# Arabidopsis thaliana At1g70180 (At1g70180) [Q8VZ94]

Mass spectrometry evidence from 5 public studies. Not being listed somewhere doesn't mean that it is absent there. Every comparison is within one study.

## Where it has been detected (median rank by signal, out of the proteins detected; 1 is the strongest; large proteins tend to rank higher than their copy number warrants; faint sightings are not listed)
  whole plant; no. 4600 of 10000 (1 study)
  seedling; no. 3800 of 6300 (2 studies, 3500 to 4000)
  seed; no. 4800 of 7800 (1 study)

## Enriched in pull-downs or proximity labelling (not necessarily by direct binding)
  GBPL3-TurboID-3HA pull-down vs wild-type control pull-down, in streptavidin pull-downs from biotin-treated 7-day-old Arabidopsis thaliana seedlings: quantified only in GBPL3 bait (n=2)